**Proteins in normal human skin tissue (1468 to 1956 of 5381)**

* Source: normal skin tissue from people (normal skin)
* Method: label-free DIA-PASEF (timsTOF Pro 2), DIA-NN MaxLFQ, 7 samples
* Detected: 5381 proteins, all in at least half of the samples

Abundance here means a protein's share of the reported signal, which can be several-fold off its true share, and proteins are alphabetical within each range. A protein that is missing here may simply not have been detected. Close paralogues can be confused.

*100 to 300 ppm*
Gene	Protein name
ABCE1	ATP-binding cassette sub-family E member 1
ACADSB	Short/branched chain specific acyl-CoA dehydrogenase, mitochondrial
ACOT7	Cytosolic acyl coenzyme A thioester hydrolase
AGL	Glycogen debranching enzyme
ATP5MK	ATP synthase F(0) complex subunit k, mitochondrial
BCAM	Basal cell adhesion molecule
BCAT2	Branched-chain-amino-acid aminotransferase, mitochondrial
BPNT1	3'(2'),5'-bisphosphate nucleotidase 1
C11orf68	UPF0696 protein C11orf68
CARS1	Cysteine--tRNA ligase, cytoplasmic
CCS	Copper chaperone for superoxide dismutase
DDX21	Nucleolar RNA helicase 2
DNAJC8	DnaJ homolog subfamily C member 8
DPM1	Dolichol-phosphate mannosyltransferase subunit 1
ECH1	Delta(3,5)-Delta(2,4)-dienoyl-CoA isomerase, mitochondrial
EDC4	Enhancer of mRNA-decapping protein 4
EPB41L3	Band 4.1-like protein 3
ESYT2	Extended synaptotagmin-2
FERMT1	Fermitin family homolog 1
FHL2	Four and a half LIM domains protein 2
FUCA1	Tissue alpha-L-fucosidase
GAN	Gigaxonin
GHITM	Growth hormone-inducible transmembrane protein
GLUL	Glutamine synthetase
HAL	Histidine ammonia-lyase
HLA-DPA1	HLA class II histocompatibility antigen, DP alpha 1 chain
HNRNPUL1	Heterogeneous nuclear ribonucleoprotein U-like protein 1
HSPA4L	Heat shock 70 kDa protein 4L
IFI16	Gamma-interferon-inducible protein 16
IGLC2/IGLC3	Immunoglobulin lambda constant 2
KLK10	Kallikrein-10
KLK8	Kallikrein-8
KRT18	Keratin, type I cytoskeletal 18
LTBP1	Latent-transforming growth factor beta-binding protein 1
MRE11	Double-strand break repair protein MRE11
NECAP2	Adaptin ear-binding coat-associated protein 2
NFIX	Nuclear factor 1 X-type
NT5E	5'-nucleotidase
PDHX	Pyruvate dehydrogenase protein X component, mitochondrial
PFN2	Profilin-2
PLIN4	Perilipin-4
PSMA2	Proteasome subunit alpha type-2
PURB	Transcriptional regulator protein Pur-beta
RAB27B	Ras-related protein Rab-27B
RANBP2	E3 SUMO-protein ligase RanBP2
SAMM50	Sorting and assembly machinery component 50 homolog
SERPINA6	Corticosteroid-binding globulin
SERPINB1	Leukocyte elastase inhibitor
SF1	Splicing factor 1
SLC12A2	Solute carrier family 12 member 2
SNRPA	U1 small nuclear ribonucleoprotein A
SPON1	Spondin-1
SSRP1	FACT complex subunit SSRP1
STAT3	Signal transducer and activator of transcription 3
STAT5B	Signal transducer and activator of transcription 5B
SUN1	SUN domain-containing protein 1
SYNE2	Nesprin-2
TLN2	Talin-2
TOM1L2	TOM1-like protein 2
TRIP10	Cdc42-interacting protein 4
TWF1	Twinfilin-1
TXNDC12	Thioredoxin domain-containing protein 12
USP7	Ubiquitin carboxyl-terminal hydrolase 7
VASP	Vasodilator-stimulated phosphoprotein
VIT	Vitrin
VMA21	Vacuolar ATPase assembly integral membrane protein VMA21
WDR91	WD repeat-containing protein 91

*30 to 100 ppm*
Gene name	Protein name
ABHD14B	Putative protein-lysine deacylase ABHD14B
ACACA	Acetyl-CoA carboxylase 1
ACAD9	Complex I assembly factor ACAD9, mitochondrial
ACOT13	Acyl-coenzyme A thioesterase 13
ACOT9	Acyl-coenzyme A thioesterase 9, mitochondrial
ACOX3	Peroxisomal acyl-coenzyme A oxidase 3
ACTL6A	Actin-like protein 6A
ACYP1	Acylphosphatase-1
ADAR	Double-stranded RNA-specific adenosine deaminase
ADSS2	Adenylosuccinate synthetase isozyme 2
AFG3L2	Mitochondrial inner membrane m-AAA protease component AFG3L2
AGPAT1	1-acyl-sn-glycerol-3-phosphate acyltransferase alpha
AGPAT2	1-acyl-sn-glycerol-3-phosphate acyltransferase beta
AGRN	Agrin
AIMP1	Aminoacyl tRNA synthase complex-interacting multifunctional protein 1
AKR1C2	Aldo-keto reductase family 1 member C2
ALDH18A1	Delta-1-pyrroline-5-carboxylate synthase
ALDH1B1	Aldehyde dehydrogenase X, mitochondrial
ALDOC	Fructose-bisphosphate aldolase C
ALYREF	THO complex subunit 4
ANGPTL2	Angiopoietin-related protein 2
AP3D1	AP-3 complex subunit delta-1
APIP	Methylthioribulose-1-phosphate dehydratase
APOC1	Apolipoprotein C-I
AQP5	Aquaporin-5
ARHGAP17	Rho GTPase-activating protein 17
ARHGEF1	Rho guanine nucleotide exchange factor 1
ARL15	ADP-ribosylation factor-like protein 15
ARMC10	Armadillo repeat-containing protein 10
ASCC3	Activating signal cointegrator 1 complex subunit 3
ATAD1	Outer mitochondrial transmembrane helix translocase
ATAD3B	ATPase family AAA domain-containing protein 3B
ATG3	Ubiquitin-like-conjugating enzyme ATG3
ATP6V0A1	V-type proton ATPase 116 kDa subunit a 1
ATP6V1G1	V-type proton ATPase subunit G 1
BAG6	Large proline-rich protein BAG6
BCKDHB	2-oxoisovalerate dehydrogenase subunit beta, mitochondrial
BOLA2	BolA-like protein 2
BRK1	Protein BRICK1
BROX	BRO1 domain-containing protein BROX
BZW2	eIF5-mimic protein 1
C6	Complement component C6
C8B	Complement component C8 beta chain
CAD	Multifunctional protein CAD
CAPRIN1	Caprin-1
CARHSP1	Calcium-regulated heat-stable protein 1
CARM1	Histone-arginine methyltransferase CARM1
CBX3	Chromobox protein homolog 3
CCAR1	Cell division cycle and apoptosis regulator protein 1
CCDC22	Coiled-coil domain-containing protein 22
CD36	Platelet glycoprotein 4
CD5L	CD5 antigen-like
CDC5L	Cell division cycle 5-like protein
CDIPT	CDP-diacylglycerol--inositol 3-phosphatidyltransferase
CFI	Complement factor I
CFL2	Cofilin-2
CHD4	Chromodomain-helicase-DNA-binding protein 4
CHMP4B	Charged multivesicular body protein 4b
CLIC2	Chloride intracellular channel protein 2
CLINT1	Clathrin interactor 1
CLNS1A	Methylosome subunit pICln
CLUH	Clustered mitochondria protein homolog
COL16A1	Collagen alpha-1(XVI) chain
COMP	Cartilage oligomeric matrix protein
COPS2	COP9 signalosome complex subunit 2
COPS8	COP9 signalosome complex subunit 8
CPA4	Carboxypeptidase A4
CPOX	Oxygen-dependent coproporphyrinogen-III oxidase, mitochondrial
CPPED1	Serine/threonine-protein phosphatase CPPED1
CPSF1	Cleavage and polyadenylation specificity factor subunit 1
CRKL	Crk-like protein
CSNK2B	Casein kinase II subunit beta
CST3	Cystatin-C
CTNNBIP1	Beta-catenin-interacting protein 1
CTPS1	CTP synthase 1
CTPS2	CTP synthase 2
CTSV	Cathepsin L2
CUL3	Cullin-3
CUTC	Copper homeostasis protein cutC homolog
CYP20A1	Cytochrome P450 20A1
CYRIB	CYFIP-related Rac1 interactor B
DAG1	Dystroglycan 1
DBT	Lipoamide acyltransferase component of branched-chain alpha-keto acid dehydrogenase complex, mitochondrial
DCTPP1	dCTP pyrophosphatase 1
DDB2	DNA damage-binding protein 2
DDX42	ATP-dependent RNA helicase DDX42
DDX46	Probable ATP-dependent RNA helicase DDX46
DDX5	Probable ATP-dependent RNA helicase DDX5
DHCR24	Delta(24)-sterol reductase
DHRS1	Dehydrogenase/reductase SDR family member 1
DIP2B	Disco-interacting protein 2 homolog B
DKC1	H/ACA ribonucleoprotein complex subunit DKC1
DLG1	Disks large homolog 1
DNAJB6	DnaJ homolog subfamily B member 6
DNAJC3	DnaJ homolog subfamily C member 3
DPP3	Dipeptidyl peptidase 3
DPP7	Dipeptidyl peptidase 2
DPT	Dermatopontin
DRG1	Developmentally-regulated GTP-binding protein 1
DRG2	Developmentally-regulated GTP-binding protein 2
DUSP23	Dual specificity protein phosphatase 23
DUSP3	Dual specificity protein phosphatase 3
DYNC1LI1	Cytoplasmic dynein 1 light intermediate chain 1
EFHD2	EF-hand domain-containing protein D2
EGFR	Epidermal growth factor receptor
EIF3D	Eukaryotic translation initiation factor 3 subunit D
EIF3G	Eukaryotic translation initiation factor 3 subunit G
EIF3J	Eukaryotic translation initiation factor 3 subunit J
EIF4B	Eukaryotic translation initiation factor 4B
EMC1	ER membrane protein complex subunit 1
EMC6	ER membrane protein complex subunit 6
EMILIN2	EMILIN-2
EML4	Echinoderm microtubule-associated protein-like 4
ENAH	Protein enabled homolog
ENDOU	Uridylate-specific endoribonuclease
ERG28	Ergosterol biosynthetic protein 28 homolog
ERGIC1	Endoplasmic reticulum-Golgi intermediate compartment protein 1
ETFDH	Electron transfer flavoprotein-ubiquinone oxidoreductase, mitochondrial
EXOSC2	Exosome complex component RRP4
F11R	Junctional adhesion molecule A
FAF2	FAS-associated factor 2
FAHD2A	Oxaloacetate tautomerase FAHD2A, mitochondrial
FAM162A	Protein FAM162A
FAM98B	Protein FAM98B
FAP	Prolyl endopeptidase FAP
FARSA	Phenylalanine--tRNA ligase alpha subunit
FBXO2	F-box only protein 2
FDXR	NADPH:adrenodoxin oxidoreductase, mitochondrial
FEN1	Flap endonuclease 1
FLG2	Filaggrin-2
FLOT2	Flotillin-2
GAA	Lysosomal alpha-glucosidase
GBA1	Lysosomal acid glucosylceramidase
GBE1	1,4-alpha-glucan-branching enzyme
GBP1	Guanylate-binding protein 1
GFM1	Elongation factor G, mitochondrial
GIMAP4	GTPase IMAP family member 4
GJA1	Gap junction alpha-1 protein
GLS	Glutaminase kidney isoform, mitochondrial
GMPPA	Mannose-1-phosphate guanylyltransferase regulatory subunit alpha
GNB4	Guanine nucleotide-binding protein subunit beta-4
GNG12	Guanine nucleotide-binding protein G(I)/G(S)/G(O) subunit gamma-12
GNL3	Guanine nucleotide-binding protein-like 3
GNS	N-acetylglucosamine-6-sulfatase
GPHN	Gephyrin
GRB2	Growth factor receptor-bound protein 2
GRN	Progranulin
GSDMA	Gasdermin-A
GSDMD	Gasdermin-D
GSTT1	Glutathione S-transferase theta-1
GTF2I	General transcription factor II-I
H2BC26	Histone H2B type 3-B
H6PD	GDH/6PGL endoplasmic bifunctional protein
HDAC2	Histone deacetylase 2
HERC4	Probable E3 ubiquitin-protein ligase HERC4
HMGB3	High mobility group protein B3
HMOX1	Heme oxygenase 1
HNRNPDL	Heterogeneous nuclear ribonucleoprotein D-like
HPGD	15-hydroxyprostaglandin dehydrogenase [NAD(+)]
HSDL2	Hydroxysteroid dehydrogenase-like protein 2
HSPB8	Heat shock protein beta-8
HSPH1	Heat shock protein 105 kDa
HTATIP2	Protein HTATIP2
HTRA2	Serine protease HTRA2, mitochondrial
HTT	Huntingtin
ICAM1	Intercellular adhesion molecule 1
IDH3G	Isocitrate dehydrogenase [NAD] subunit gamma, mitochondrial
IFI35	Interferon-induced 35 kDa protein
IGHV1-2	Immunoglobulin heavy variable 1-2
IGHV5-51	Immunoglobulin heavy variable 5-51
IGLV3-9	Immunoglobulin lambda variable 3-9
IGLV9-49	Immunoglobulin lambda variable 9-49
IL1RN	Interleukin-1 receptor antagonist protein
IPO4	Importin-4
IPO7	Importin-7
IRGQ	Immunity-related GTPase family Q protein
ISOC2	Isochorismatase domain-containing protein 2
IST1	IST1 homolog
ITGA2	Integrin alpha-2
ITGA3	Integrin alpha-3
ITGA7	Integrin alpha-7
ITGAM	Integrin alpha-M
ITPR1	Inositol 1,4,5-trisphosphate-gated calcium channel ITPR1
IVD	Isovaleryl-CoA dehydrogenase, mitochondrial
JAGN1	Protein jagunal homolog 1
KDSR	3-ketodihydrosphingosine reductase
KLK5	Kallikrein-5
KLK6	Kallikrein-6
KLKB1	Plasma kallikrein
KPNA3	Importin subunit alpha-4
LAMA3	Laminin subunit alpha-3
LAMTOR2	Ragulator complex protein LAMTOR2
LAMTOR3	Ragulator complex protein LAMTOR3
LARS1	Leucine--tRNA ligase, cytoplasmic
LARS2	Leucine--tRNA ligase, mitochondrial
LBP	Lipopolysaccharide-binding protein
LEMD2	LEM domain-containing protein 2
LIMA1	LIM domain and actin-binding protein 1
LIPA	Lysosomal acid lipase/cholesteryl ester hydrolase
LMOD1	Leiomodin-1
LNPK	Endoplasmic reticulum junction formation protein lunapark
LPCAT3	Lysophospholipid acyltransferase 5
LRRC57	Leucine-rich repeat-containing protein 57
LSM12	Protein LSM12
LTF	Lactotransferrin
LYPLA2	Acyl-protein thioesterase 2
MAMDC2	MAM domain-containing protein 2
MAP1S	Microtubule-associated protein 1S
MAPK3	Mitogen-activated protein kinase 3
MAPRE3	Microtubule-associated protein RP/EB family member 3
MARS1	Methionine--tRNA ligase, cytoplasmic
MATR3	Matrin-3
ME2	NAD-dependent malic enzyme, mitochondrial
MIEN1	Migration and invasion enhancer 1
MPST	3-mercaptopyruvate sulfurtransferase
MRC2	C-type mannose receptor 2
MRPL12	Large ribosomal subunit protein bL12m
MT-ND5	NADH-ubiquinone oxidoreductase chain 5
MTAP	S-methyl-5'-thioadenosine phosphorylase
MTCH1	Mitochondrial carrier homolog 1
MUCL1	Mucin-like protein 1
MVD	Diphosphomevalonate decarboxylase
MX1	Interferon-induced GTP-binding protein Mx1
MYH10	Myosin-10
MYO1B	Unconventional myosin-Ib
MYO5B	Unconventional myosin-Vb
MYO9B	Unconventional myosin-IXb
NAA15	N-alpha-acetyltransferase 15, NatA auxiliary subunit
NAXE	NAD(P)H-hydrate epimerase
NCEH1	Neutral cholesterol ester hydrolase 1
NCK1	SH2/SH3 adapter protein NCK1
NCSTN	Nicastrin
NDUFA10	NADH dehydrogenase [ubiquinone] 1 alpha subcomplex subunit 10, mitochondrial
NDUFB1	NADH dehydrogenase [ubiquinone] 1 beta subcomplex subunit 1
NDUFB7	NADH dehydrogenase [ubiquinone] 1 beta subcomplex subunit 7
NDUFB8	NADH dehydrogenase [ubiquinone] 1 beta subcomplex subunit 8, mitochondrial
NDUFS4	NADH dehydrogenase [ubiquinone] iron-sulfur protein 4, mitochondrial
NDUFS8	NADH dehydrogenase [ubiquinone] iron-sulfur protein 8, mitochondrial
NEK9	Serine/threonine-protein kinase Nek9
NENF	Neudesin
NES	Nestin
NHLRC2	NHL repeat-containing protein 2
NIT1	Deaminated glutathione amidase
NLN	Neurolysin, mitochondrial
NME1	Nucleoside diphosphate kinase A
NMI	N-myc-interactor
NPEPL1	Probable aminopeptidase NPEPL1
NPLOC4	Nuclear protein localization protein 4 homolog
NRP1	Neuropilin-1
NUDT2	Bis(5'-nucleosyl)-tetraphosphatase [asymmetrical]
NUDT21	Cleavage and polyadenylation specificity factor subunit 5
NUDT3	Diphosphoinositol polyphosphate phosphohydrolase 1
NUP43	Nucleoporin Nup43
NUP98	Nuclear pore complex protein Nup98-Nup96
NXN	Nucleoredoxin
OAS3	2'-5'-oligoadenylate synthase 3
OPLAH	5-oxoprolinase
OSTF1	Osteoclast-stimulating factor 1
OXCT1	Succinyl-CoA:3-ketoacid coenzyme A transferase 1, mitochondrial
PABPN1	Polyadenylate-binding protein 2
PACS1	Phosphofurin acidic cluster sorting protein 1
PADI2	Protein-arginine deiminase type-2
PAICS	Bifunctional phosphoribosylaminoimidazole carboxylase/phosphoribosylaminoimidazole succinocarboxamide synthetase
PAIP1	Polyadenylate-binding protein-interacting protein 1
PALMD	Palmdelphin
PARP1	Poly [ADP-ribose] polymerase 1
PBDC1	Protein PBDC1
PCK2	Phosphoenolpyruvate carboxykinase [GTP], mitochondrial
PCYT1A	Choline-phosphate cytidylyltransferase A
PDCD10	Programmed cell death protein 10
PDIA5	Protein disulfide-isomerase A5
PDLIM2	PDZ and LIM domain protein 2
PDPR	Pyruvate dehydrogenase phosphatase regulatory subunit, mitochondrial
PDXDC1	Pyridoxal-dependent decarboxylase domain-containing protein 1
PECAM1	Platelet endothelial cell adhesion molecule
PFAS	Phosphoribosylformylglycinamidine synthase
PFDN1	Prefoldin subunit 1
PFDN2	Prefoldin subunit 2
PFDN6	Prefoldin subunit 6
PFKM	ATP-dependent 6-phosphofructokinase, muscle type
PGM3	Phosphoacetylglucosamine mutase
PITPNA	Phosphatidylinositol transfer protein alpha isoform
PITPNB	Phosphatidylinositol transfer protein beta isoform
PLAA	Phospholipase A-2-activating protein
PLIN1	Perilipin-1
PLPBP	Pyridoxal phosphate homeostasis protein
PON1	Serum paraoxonase/arylesterase 1
PPM1F	Protein phosphatase 1F
PPP2R2A	Serine/threonine-protein phosphatase 2A 55 kDa regulatory subunit B alpha isoform
PPP6R3	Serine/threonine-protein phosphatase 6 regulatory subunit 3
PRKAG1	5'-AMP-activated protein kinase subunit gamma-1
PRMT1	Protein arginine N-methyltransferase 1
PRPF8	Pre-mRNA-processing-splicing factor 8
PRPS1	Ribose-phosphate pyrophosphokinase 1
PSMB5	Proteasome subunit beta type-5
PSMD8	26S proteasome non-ATPase regulatory subunit 8
PSPC1	Paraspeckle component 1
PTBP3	Polypyrimidine tract-binding protein 3
PTPN11	Tyrosine-protein phosphatase non-receptor type 11
PTPN23	Tyrosine-protein phosphatase non-receptor type 23
PTPRC	Receptor-type tyrosine-protein phosphatase C
PUF60	Poly(U)-binding-splicing factor PUF60
Putative	Putative
QPCT	Glutaminyl-peptide cyclotransferase
RAB10	Ras-related protein Rab-10
RAB23	Ras-related protein Rab-23
RAB27A	Ras-related protein Rab-27A
RAD50	DNA repair protein RAD50
RANGAP1	Ran GTPase-activating protein 1
RAP1A	Ras-related protein Rap-1A
RBBP9	Serine hydrolase RBBP9
RBM4	RNA-binding protein 4
RBP7	Retinoid-binding protein 7
RCC2	Protein RCC2
RDH11	Retinol dehydrogenase 11
REEP5	Receptor expression-enhancing protein 5
RER1	Protein RER1
RNASE4	Ribonuclease 4
RNASET2	Ribonuclease T2
ROCK2	Rho-associated protein kinase 2
RPA1	Replication protein A 70 kDa DNA-binding subunit
RPL27	Large ribosomal subunit protein eL27
RPL35	Large ribosomal subunit protein uL29
RPL8	Large ribosomal subunit protein uL2
RPL9	Large ribosomal subunit protein uL6
RPRD1B	Regulation of nuclear pre-mRNA domain-containing protein 1B
RPS6KA3	Ribosomal protein S6 kinase alpha-3
RRAGA	Ras-related GTP-binding protein A
RRAGC	Ras-related GTP-binding protein C
RSL1D1	Ribosomal L1 domain-containing protein 1
RTCA	RNA 3'-terminal phosphate cyclase
RTRAF	RNA transcription, translation and transport factor protein
SCAMP3	Secretory carrier-associated membrane protein 3
SCEL	Sciellin
SCRN1	Secernin-1
SCYL2	SCY1-like protein 2
SEC24C	Protein transport protein Sec24C
SEPTIN10	Septin-10
SEPTIN6	Septin-6
SERPINA12	Serpin A12
SERPINA4	Kallistatin
SERPINB13	Serpin B13
SGCD	Delta-sarcoglycan
SH3GLB2	Endophilin-B2
SHMT1	Serine hydroxymethyltransferase, cytosolic
SHMT2	Serine hydroxymethyltransferase, mitochondrial
SHTN1	Shootin-1
SKIC8	Superkiller complex protein 8
SLC1A5	Neutral amino acid transporter B(0)
SLC25A13	Electrogenic aspartate/glutamate antiporter SLC25A13, mitochondrial
SLC44A1	Choline transporter-like protein 1
SLC44A2	Choline transporter-like protein 2
SLK	STE20-like serine/threonine-protein kinase
SLURP2	Secreted Ly-6/uPAR domain-containing protein 2
SMAP1	Stromal membrane-associated protein 1
SMARCA5	SWI/SNF-related matrix-associated actin-dependent regulator of chromatin subfamily A member 5
SMC3	Structural maintenance of chromosomes protein 3
SMU1	WD40 repeat-containing protein SMU1
SNAP23	Synaptosomal-associated protein 23
SNRNP200	U5 small nuclear ribonucleoprotein 200 kDa helicase
SNRNP40	U5 small nuclear ribonucleoprotein 40 kDa protein
SNRPGP15/SNRPG	Putative small nuclear ribonucleoprotein G-like protein 15
SNX5	Sorting nexin-5
SPAG9	C-Jun-amino-terminal kinase-interacting protein 4
SRP54	Signal recognition particle subunit SRP54
SRSF10	Serine/arginine-rich splicing factor 10
SSC5D	Soluble scavenger receptor cysteine-rich domain-containing protein SSC5D
SSH3	Protein phosphatase Slingshot homolog 3
SSR4	Translocon-associated protein subunit delta
STAT6	Signal transducer and activator of transcription 6
STAU1	Double-stranded RNA-binding protein Staufen homolog 1
STOML2	Stomatin-like protein 2, mitochondrial
SULT2B1	Sulfotransferase 2B1
SUN2	SUN domain-containing protein 2
SYNM	Synemin
SYNPO2	Synaptopodin-2
TAP1	Antigen peptide transporter 1
TBC1D17	TBC1 domain family member 17
TBCB	Tubulin-folding cofactor B
TES	Testin
TFRC	Transferrin receptor protein 1
TGM2	Protein-glutamine gamma-glutamyltransferase 2
THOP1	Thimet oligopeptidase
TIMM10	Mitochondrial import inner membrane translocase subunit Tim10
TKFC	Triokinase/FMN cyclase
TMEM126A	Transmembrane protein 126A
TMEM33	Transmembrane protein 33
TMX3	Protein disulfide-isomerase TMX3
TOLLIP	Toll-interacting protein
TOM1	Target of Myb1 membrane trafficking protein
TOMM70	Mitochondrial import receptor subunit TOM70
TOP2B	DNA topoisomerase 2-beta
TP53I3	Quinone oxidoreductase PIG3
TPP2	Tripeptidyl-peptidase 2
TPR	Nucleoprotein TPR
TRIM47	E3 ubiquitin-protein ligase TRIM47
TSNAX	Translin-associated protein X
TST	Thiosulfate sulfurtransferase
U2SURP	U2 snRNP-associated SURP motif-containing protein
UBA2	SUMO-activating enzyme subunit 2
UBA6	Ubiquitin-like modifier-activating enzyme 6
UBE2E1/UBE2E3/UBE2E2	Ubiquitin-conjugating enzyme E2 E1
UBE3A	Ubiquitin-protein ligase E3A
UBLCP1	Ubiquitin-like domain-containing CTD phosphatase 1
UBXN1	UBX domain-containing protein 1
UCHL5	Ubiquitin carboxyl-terminal hydrolase isozyme L5
UFC1	Ubiquitin-fold modifier-conjugating enzyme 1
UFD1	Ubiquitin recognition factor in ER-associated degradation protein 1
UFL1	E3 UFM1-protein ligase 1
UGGT1	UDP-glucose:glycoprotein glucosyltransferase 1
USP24	Ubiquitin carboxyl-terminal hydrolase 24
VAMP8	Vesicle-associated membrane protein 8
VBP1	Prefoldin subunit 3
VKORC1L1	Vitamin K epoxide reductase complex subunit 1-like protein 1
VPS33A	Vacuolar protein sorting-associated protein 33A
WBP2	WW domain-binding protein 2
WDR77	Methylosome protein WDR77
WNK1	Serine/threonine-protein kinase WNK1
XPNPEP1	Xaa-Pro aminopeptidase 1
XPO7	Exportin-7
ZC3HAV1	Zinc finger CCCH-type antiviral protein 1
ZNF185	Zinc finger protein 185